== NT5DC3 – 5'-nucleotidase domain containing 3, Bos taurus ==

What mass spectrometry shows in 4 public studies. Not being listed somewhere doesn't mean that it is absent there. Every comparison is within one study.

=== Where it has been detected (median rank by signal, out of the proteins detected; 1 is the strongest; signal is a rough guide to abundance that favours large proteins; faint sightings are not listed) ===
arcuate nucleus; rank 1800 of 4300 (1 study)
myoblasts; rank 2500 of 4800 (1 study)
submandibular gland; rank 2100 of 3100 (1 study)
granulosa cells; rank 2800 of 4100 (1 study)